Chlorocebus sabaeus MAP1S – Microtubule associated protein 1S

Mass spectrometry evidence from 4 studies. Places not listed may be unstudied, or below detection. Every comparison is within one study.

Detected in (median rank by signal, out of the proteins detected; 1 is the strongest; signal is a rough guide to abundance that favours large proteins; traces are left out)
* Vero E6 cells (Chlorocebus sabaeus with Severe acute respiratory syndrome coronavirus 2)  rank 1200 of 4400 (3 studies, 1200 to 2800)
* Vero E6 cells  rank 1300 of 5100 (2 studies, 1300 to 1400)
* COS-7 cells  rank 1800 of 7900 (1 study)